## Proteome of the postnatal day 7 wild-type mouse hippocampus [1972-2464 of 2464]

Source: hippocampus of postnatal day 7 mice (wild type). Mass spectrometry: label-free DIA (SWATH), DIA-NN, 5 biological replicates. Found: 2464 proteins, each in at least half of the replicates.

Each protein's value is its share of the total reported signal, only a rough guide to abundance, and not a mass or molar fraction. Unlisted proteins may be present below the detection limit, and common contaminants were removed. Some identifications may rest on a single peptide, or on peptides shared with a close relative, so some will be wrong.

rank	symbol	abundance (ppm)	seen in
1972	Stx6	62	5/5
1973	Shisa4	62	5/5
1974	Arfip2	62	5/5
1975	Sf3a2	62	5/5
1976	Ndrg1	62	5/5
1977	Them4	62	5/5
1978	Cdh8	62	5/5
1979	Map4k4	62	5/5
1980	Acyp2	62	5/5
1981	Atad3a	62	5/5
1982	Baiap2	62	5/5
1983	Agl	61	5/5
1984	Usp10	61	5/5
1985	Cluh	61	5/5
1986	Pcyt2	61	5/5
1987	Mrps27	61	5/5
1988	Mcu	61	5/5
1989	Cnpy3	61	5/5
1990	Abhd10	61	5/5
1991	Trim9	61	5/5
1992	Unc13a	61	5/5
1993	Ptprf/Ptprd	61	5/5
1994	Camsap1	60	5/5
1995	Picalm	60	5/5
1996	Ssbp2/Ssbp3	60	5/5
1997	Hmgcs2	60	5/5
1998	Rab35	60	5/5
1999	Ppp1r14b	60	5/5
2000	Smad1/Smad5/Smad2/…	60	5/5
2001	Cap2	60	5/5
2002	Cpne7	59	5/5
2003	Phyhip	59	5/5
2004	Mtor	59	5/5
2005	Mblac2	59	5/5
2006	Rock2	59	5/5
2007	Pcdhgc3	59	5/5
2008	Cnot9	59	5/5
2009	Sf3a1	59	5/5
2010	Arl15	59	5/5
2011	Elmo2	59	5/5
2012	Cdc5l	59	5/5
2013	Syt5	59	5/5
2014	Tars3	59	5/5
2015	Bub3	59	5/5
2016	Ube3c	59	5/5
2017	Gabra2	58	5/5
2018	Cttnbp2	58	5/5
2019	Cc2d1a	58	5/5
2020	Letmd1	58	5/5
2021	Prrc2c	58	5/5
2022	Rps6ka3	58	5/5
2023	S100a16	58	5/5
2024	Lgi1	58	5/5
2025	Impact	58	5/5
2026	Ift22	58	5/5
2027	Atp6ap1	58	5/5
2028	Ptbp2	58	5/5
2029	Mrps22	58	5/5
2030	Kbtbd11	57	5/5
2031	Acadvl	57	5/5
2032	Dab2ip	57	5/5
2033	Commd3	57	5/5
2034	Prkaa2	57	5/5
2035	Luc7l3	57	5/5
2036	Dnajc8	57	3/5
2037	Cnn2/Cnn3	57	5/5
2038	Cbx5	57	5/5
2039	Flii	57	5/5
2040	Ap1s2	57	5/5
2041	Oxsr1	56	5/5
2042	Vamp7	56	5/5
2043	Trp53i11	56	5/5
2044	Gopc	56	5/5
2045	Nasp	56	5/5
2046	S100a1	56	5/5
2047	Akr7a2	56	5/5
2048	Bcl2l1	56	5/5
2049	Psmb7	56	5/5
2050	Cdc42bpa	56	5/5
2051	Uap1	56	5/5
2052	Stambp	56	5/5
2053	Clns1a	56	5/5
2054	Ampd2	56	5/5
2055	Golga2	56	5/5
2056	Gad1	55	5/5
2057	Tbck	55	5/5
2058	Acp2	55	5/5
2059	Mesd	55	5/5
2060	Nrp2	55	5/5
2061	Kctd8/Kctd12	55	5/5
2062	Cnot7	55	5/5
2063	Rab23	55	5/5
2064	Nck2/Nck1	55	5/5
2065	Lsm14b	55	5/5
2066	Mras	55	5/5
2067	Iqgap1	55	5/5
2068	Ube2v2	55	5/5
2069	Usp15	55	5/5
2070	Nop58	55	5/5
2071	GOLGA7B	55	5/5
2072	Cacna2d2	54	5/5
2073	Cntnap2	54	5/5
2074	Rasa1	54	5/5
2075	Hip1	54	5/5
2076	Rgs6	54	5/5
2077	Wnk2	54	5/5
2078	Samd14	54	5/5
2079	Crtac1	54	5/5
2080	Wdr44	54	5/5
2081	Clip3	54	5/5
2082	Fbxo3	54	5/5
2083	Dbt	54	5/5
2084	Supt16h	53	5/5
2085	Sec24c	53	5/5
2086	Clic1	53	5/5
2087	Rab39b/Rab39a	53	4/5
2088	Pmvk	53	5/5
2089	Mrps23	53	5/5
2090	Umps	53	5/5
2091	H2bc26/H2bu2	53	5/5
2092	Arih1	52	5/5
2093	Plxnb2	52	5/5
2094	Prdx4	52	5/5
2095	Fnbp1	52	5/5
2096	Pabpc4	52	5/5
2097	Grm7	52	5/5
2098	Micos13	52	5/5
2099	Mapk8ip3	52	5/5
2100	Mboat7	52	5/5
2101	Ik	52	5/5
2102	Ccdc184	52	5/5
2103	Dock9	52	5/5
2104	Myo6	52	5/5
2105	Yif1b	52	5/5
2106	Mta1	52	5/5
2107	Pelo	52	5/5
2108	Macrod2	52	5/5
2109	Rimoc1	52	5/5
2110	Sf3b6	51	5/5
2111	Epn3	51	5/5
2112	Pithd1	51	5/5
2113	Psme2	51	5/5
2114	Dnajc13	51	5/5
2115	Grin2b	51	5/5
2116	Sumo1	51	5/5
2117	Mob4	51	5/5
2118	Ripor1	51	5/5
2119	Nemf	51	5/5
2120	Swi5	51	5/5
2121	Tomm20	51	5/5
2122	Ablim2	51	5/5
2123	Lcmt1	51	5/5
2124	Cdc23	51	5/5
2125	Tnr	50	5/5
2126	Htra4/Htra2	50	5/5
2127	Nagk	50	5/5
2128	Dhx30	50	5/5
2129	Tcp11l1	50	5/5
2130	Hmox2	50	5/5
2131	Pvalb	50	3/5
2132	Larp1	50	5/5
2133	Daam1	50	5/5
2134	Vac14	50	5/5
2135	Glb1	49	5/5
2136	Gmpr	49	5/5
2137	Dap3	49	5/5
2138	Snx1	49	5/5
2139	Cntn2	49	5/5
2140	Pef1	49	5/5
2141	Carm1	49	5/5
2142	Cryzl1	49	5/5
2143	Prnp	49	5/5
2144	Mon2	49	5/5
2145	Osbp	49	5/5
2146	Rufy2	49	5/5
2147	Ank3	49	5/5
2148	Acbd3	49	5/5
2149	Ptk2	48	5/5
2150	Atxn2l	48	5/5
2151	Fbxw9	48	4/5
2152	Naa35	48	5/5
2153	Eif1	48	5/5
2154	Ptpn9	48	5/5
2155	Ccdc22	48	5/5
2156	Ppic	48	5/5
2157	Nisch	48	5/5
2158	Ermp1	48	5/5
2159	Pkn1	48	5/5
2160	Efcab3	48	3/5
2161	Wdr5	47	5/5
2162	Mark1	47	5/5
2163	Evl	47	5/5
2164	Cpne3/Cpne1	47	5/5
2165	Ak2	47	5/5
2166	Cds2	47	5/5
2167	Wdr13	47	5/5
2168	Gpt2	47	5/5
2169	Ntrk2/Ntrk3	47	5/5
2170	Vcpip1	47	5/5
2171	Ist1	47	5/5
2172	Snta1	47	4/5
2173	Snx16	47	5/5
2174	Eps8	47	5/5
2175	Plcg1	46	5/5
2176	Clvs2	46	5/5
2177	Zer1	46	5/5
2178	Vps52	46	5/5
2179	Ago1	46	5/5
2180	Pdk3	46	5/5
2181	Mmut	46	5/5
2182	Nacad	46	5/5
2183	Rcc1	46	5/5
2184	Pcbd1	46	5/5
2185	Prkag2	46	5/5
2186	Lclat1	46	5/5
2187	Acss1	46	5/5
2188	Bag2	45	5/5
2189	Hook3	45	5/5
2190	Mbd3	45	5/5
2191	Slc17a6	45	5/5
2192	Csrp1	45	5/5
2193	Agap1	45	5/5
2194	Dis3l2	45	5/5
2195	Phactr1	45	5/5
2196	Prp4k	45	5/5
2197	Tom1	45	5/5
2198	Tbc1d17	45	5/5
2199	Megf9	44	5/5
2200	S100a13	44	5/5
2201	Hgs	44	5/5
2202	Pi4ka	44	5/5
2203	Tial1	44	5/5
2204	Fyttd1	44	5/5
2205	Inpp5a	44	5/5
2206	Grn	44	5/5
2207	Aplp1	44	5/5
2208	Sf3b5	44	5/5
2209	Emc7	43	5/5
2210	Armc1	43	5/5
2211	Sema7a	43	5/5
2212	Gfm1	43	5/5
2213	Panx1	43	5/5
2214	Fam234b	43	5/5
2215	Aplp2	43	5/5
2216	Fbxl16	43	5/5
2217	Snx5	43	5/5
2218	Aldh1l2	43	4/5
2219	Lypla1	43	5/5
2220	Mast1	43	5/5
2221	Cstf3	42	4/5
2222	Usp47	42	5/5
2223	Kpna4	42	5/5
2224	Diras1	42	4/5
2225	Pmm2	42	5/5
2226	Timm10b	42	5/5
2227	Lpgat1	42	5/5
2228	Anapc1	42	5/5
2229	Ech1	42	5/5
2230	Zc3h7b	42	5/5
2231	Golm2	41	5/5
2232	Mtmr9	41	5/5
2233	Ctbp2	41	3/5
2234	Dhrs7b	41	5/5
2235	Rabep1	41	5/5
2236	Ccdc93	41	5/5
2237	Amer2	41	5/5
2238	Arfgap3	41	5/5
2239	Ewsr1	41	5/5
2240	Pcdh9	40	5/5
2241	Plxna3	40	5/5
2242	Mrpl4	40	5/5
2243	Rcc2	40	5/5
2244	Eml2	40	5/5
2245	Sec24b	40	5/5
2246	Agrn	40	5/5
2247	Atp6v0c	40	5/5
2248	Kidins220	40	5/5
2249	Setd3	39	5/5
2250	Magee1	39	5/5
2251	Kit	39	5/5
2252	Wdr54	39	5/5
2253	Pex14	39	5/5
2254	MGI:1920042	38	5/5
2255	Ehbp1	38	5/5
2256	Brsk1	38	5/5
2257	Pccb	38	5/5
2258	Fdft1	38	5/5
2259	Dip2b/Dip2a	38	5/5
2260	Gorasp2	38	5/5
2261	Lgmn	38	4/5
2262	Csad	38	5/5
2263	Enah	37	5/5
2264	Eea1	37	5/5
2265	Srp72	37	5/5
2266	Poldip2	37	5/5
2267	Commd7	37	5/5
2268	Smarce1	37	5/5
2269	Crabp1	37	5/5
2270	Sart3	37	5/5
2271	Birc6	37	5/5
2272	Itm2b	37	5/5
2273	Pigs	36	5/5
2274	Ecsit	36	5/5
2275	Bcs1l	36	5/5
2276	Abcf3	36	5/5
2277	Uck1/Uck2	36	5/5
2278	Ttc3	36	5/5
2279	Selenof	36	5/5
2280	Mthfd1l	36	5/5
2281	Dhx57	36	5/5
2282	Psd	36	5/5
2283	Anks1b	35	5/5
2284	Chchd2	35	5/5
2285	Prr36	35	5/5
2286	Cep55	35	4/5
2287	Nf1	35	5/5
2288	Usp4	35	5/5
2289	Gga1	35	5/5
2290	Luc7l2	35	5/5
2291	Nup93	35	5/5
2292	Pfdn1	34	5/5
2293	Eif4b	34	5/5
2294	Gga3	34	5/5
2295	Nudt5	34	5/5
2296	Snph	34	5/5
2297	Tanc2	34	5/5
2298	Gtpbp1	34	5/5
2299	Mrpl14	34	5/5
2300	Robo1	34	5/5
2301	Fntb	33	5/5
2302	Pcdh10	33	5/5
2303	Dock7	33	5/5
2304	Tenm3	33	4/5
2305	Cacnb3	33	5/5
2306	Oscp1	33	5/5
2307	Cox6c	33	4/5
2308	Pls3	33	5/5
2309	Pnmal2	33	5/5
2310	Ptgfrn	33	5/5
2311	Pcdh19	33	5/5
2312	Eif1b	32	5/5
2313	Tusc3	32	5/5
2314	Tpmt	32	5/5
2315	Aamdc	31	5/5
2316	Plxnc1	31	4/5
2317	Cfdp1	31	5/5
2318	Vasp	31	5/5
2319	Nt5dc2	31	5/5
2320	Itgav	31	5/5
2321	Sos1	31	5/5
2322	Ttc9b	31	5/5
2323	Timm44	30	5/5
2324	Stard3nl	30	3/5
2325	Cdc16	30	5/5
2326	Rit2	30	5/5
2327	Cep170b	30	5/5
2328	Tln1	30	5/5
2329	Eif1a/Eif1ax	30	5/5
2330	Mrps14	30	5/5
2331	Cfap418	30	5/5
2332	Mospd2	30	5/5
2333	S100b	29	5/5
2334	Spcs3	29	5/5
2335	Chn1	29	5/5
2336	Gmpr2	29	3/5
2337	Dner	29	5/5
2338	Trappc4	29	5/5
2339	Map7d2	29	4/5
2340	Ap3s2	29	5/5
2341	Asap2/Asap1	28	5/5
2342	Lhpp	28	5/5
2343	Rras2	28	5/5
2344	Gnai3	28	5/5
2345	Mrps15	28	5/5
2346	Uqcc1	28	5/5
2347	Bphl	28	5/5
2348	Nampt	28	4/5
2349	Hint2	27	5/5
2350	Stk39	27	5/5
2351	Psme3ip1	27	5/5
2352	Ubxn6	27	5/5
2353	Stau1	27	5/5
2354	Rp2	27	5/5
2355	Slc35f1	27	5/5
2356	Rasa3	27	5/5
2357	Fubp3	26	5/5
2358	Sbds	26	5/5
2359	Dym	26	5/5
2360	Grik2	26	5/5
2361	Scd2	26	4/5
2362	Spock1/Spock3	25	4/5
2363	Cpox	25	4/5
2364	Fxn	25	5/5
2365	Prrc1	25	5/5
2366	Tpgs1	25	5/5
2367	Pcm1	25	5/5
2368	S100a9	25	3/5
2369	Hikeshi	25	5/5
2370	Dmd	25	3/5
2371	Nudt9	25	5/5
2372	Lyrm4	25	5/5
2373	Lactb	24	5/5
2374	Rab3b	24	5/5
2375	Prcc	24	5/5
2376	Srgap1	24	5/5
2377	Psmg2	24	5/5
2378	Smndc1	24	5/5
2379	Mvb12b	24	5/5
2380	Nsg2	24	5/5
2381	Dnmt1	24	4/5
2382	Maea	23	5/5
2383	Prex1	23	5/5
2384	Hid1	23	5/5
2385	Nudcd3	23	5/5
2386	Snapin	23	5/5
2387	Fkbp8	23	5/5
2388	Nptx1	22	5/5
2389	Arhgef12	22	5/5
2390	Smcr8	22	5/5
2391	Vti1b	22	5/5
2392	Cherp	22	5/5
2393	Apc	22	5/5
2394	Echdc1	21	5/5
2395	Scarb2	21	3/5
2396	Usp39	21	3/5
2397	Srp54	20	5/5
2398	Cntn6	20	4/5
2399	Gripap1	20	5/5
2400	Hsd17b11	20	5/5
2401	Galnt2	20	5/5
2402	Sfr1	20	5/5
2403	Cog6	19	5/5
2404	Prkab2/Prkab1	19	5/5
2405	Zzef1	19	5/5
2406	Ppp6r3	19	5/5
2407	Rpl35	18	5/5
2408	Ssu72	18	5/5
2409	Tmem9	17	5/5
2410	Rps15	17	5/5
2411	Robo2	17	5/5
2412	Slirp	17	5/5
2413	Gpx7	17	5/5
2414	Rpl29	17	4/5
2415	U2surp	16	5/5
2416	Tenm2	16	5/5
2417	Ggps1	16	5/5
2418	Grm1	16	5/5
2419	Cfap36	16	5/5
2420	Ralgapa1	16	3/5
2421	Adissp	15	5/5
2422	Pus7	15	3/5
2423	Gstk1	15	5/5
2424	Evi5l	15	5/5
2425	Cntnap4	15	5/5
2426	Stk24	14	4/5
2427	Pde1a	14	4/5
2428	Arhgap23	14	4/5
2429	Agt	14	5/5
2430	Ncln	13	5/5
2431	Scamp2	13	5/5
2432	Nid1	13	3/5
2433	Mfn1	13	3/5
2434	Mdga2	13	5/5
2435	Rnf40	13	5/5
2436	Igsf1	12	3/5
2437	Brcc3	12	5/5
2438	Ptk7	12	5/5
2439	Plxnb1	12	5/5
2440	Ahi1	12	5/5
2441	Kifbp	12	3/5
2442	Sez6l2	12	5/5
2443	Tenm4	11	5/5
2444	Lnpep	11	4/5
2445	Atp2b3	11	3/5
2446	Gatm	10	5/5
2447	Sec13	10	4/5
2448	Aatk	9.8	4/5
2449	Slc31a1	9.4	5/5
2450	Xrn2	9.4	5/5
2451	Lrrc73	9.2	5/5
2452	Phax	8	3/5
2453	Nit1	7.5	5/5
2454	Vps50	7.3	4/5
2455	Dnajb5	7.2	4/5
2456	Tkfc	6.7	5/5
2457	Pum1	6.6	5/5
2458	Tmem181a	6.6	4/5
2459	Pum2	6.3	5/5
2460	Asah1	5.8	4/5
2461	Arhgap5	5.4	4/5
2462	Ak4	4.4	3/5
2463	Slc7a5	4.2	3/5
2464	Clint1	1.5	3/5